== Human HEK293 control cells: 20 mM N-methyl-arginine versus vehicle ==

HEK293 cells carrying a control CRISPR guide (sgTomato) were treated for 20-24 hours with 20 mM N-methyl-arginine or with PBS vehicle, in medium with dialyzed serum. N-methyl-arginine is an arginine analogue that competes with lysine and arginine for cationic amino acid transporters and so limits their uptake. Polar metabolites were measured by HILIC LC-MS.

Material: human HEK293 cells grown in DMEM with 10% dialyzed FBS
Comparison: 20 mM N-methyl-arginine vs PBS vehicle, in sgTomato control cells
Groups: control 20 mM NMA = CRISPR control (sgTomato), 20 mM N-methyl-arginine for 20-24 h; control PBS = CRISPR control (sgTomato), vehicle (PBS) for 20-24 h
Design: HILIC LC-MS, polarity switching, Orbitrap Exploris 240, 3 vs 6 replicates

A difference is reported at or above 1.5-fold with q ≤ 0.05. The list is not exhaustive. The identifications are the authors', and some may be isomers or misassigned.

Of 177 compounds compared, 12 were higher and 18 lower in “control 20 mM NMA” than in “control PBS”.

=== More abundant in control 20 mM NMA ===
Glycerophosphocholine  5.7×, 3/3 agree, q=7e-05
beta-Glycerophosphoric acid  4.8×, 3/3 agree, q=0.0001
4-Guanidinobutanoic acid  4.7×, 3/3 agree, q=0.0009
N-Acetylneuraminic acid  3.9×, 3/3 agree, q=2e-06
Dimethylarginine  3.5×, 3/3 agree, q=7e-05
3-Sulfinoalanine  3.5×, 3/3 agree, q=0.0003
1-Methylnicotinamide  2.2×, 3/3 agree, q=0.003
Cysteic acid  1.9×, 3/3 agree, q=0.01
N-Acetylphenylalanine  1.7×, 3/3 agree, q=0.01
N-Acetylglutamic acid  1.5×, 3/3 agree, q=0.002
Serine  1.5×, 3/3 agree, q=0.001
N-Acetylcysteine  1.5×, 3/3 agree, q=0.01

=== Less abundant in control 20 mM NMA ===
2-Aminoadipic acid  20×, 3/3 agree, q=3e-07
Guanidinoacetic acid  9.6×, 3/3 agree, q=1e-05
Lysine  8.1×, 3/3 agree, q=1e-08
Arginine  5.8×, 3/3 agree, q=4e-07
N-Acetylputrescine  5×, 3/3 agree, q=6e-06
Saccharopine  4.1×, 3/3 agree, q=0.0001
Dihydroorotic acid  3.6×, 3/3 agree, q=0.01
Imidazoleacetic acid  2.6×, 3/3 agree, q=0.003
Creatinine  2.6×, 3/3 agree, q=0.02
Orotic acid  2.5×, 3/3 agree, q=0.003
2,3-Bisphosphoglyceric acid  2.2×, 3/3 agree, q=0.01
GABA  2.1×, 3/3 agree, q=0.0003
TMP  1.8×, 3/3 agree, q=0.001
beta-Alanine  1.8×, 3/3 agree, q=0.02
Argininosuccinic acid  1.7×, 3/3 agree, q=0.0003
Phosphocreatine  1.7×, 3/3 agree, q=0.01
N6-Isopentenyladenine  1.5×, 3/3 agree, q=0.03
AICAR  1.5×, 3/3 agree, q=0.04

2-Aminoadipate falls about 20-fold, and lysine, arginine, guanidinoacetate, saccharopine and N-acetylputrescine drop several-fold. The pyrimidine synthesis intermediates dihydroorotate and orotate also decrease. Glycerophosphocholine and glycerophosphate rise about 5-fold, along with sialic acid and methylated lysine and arginine derivatives.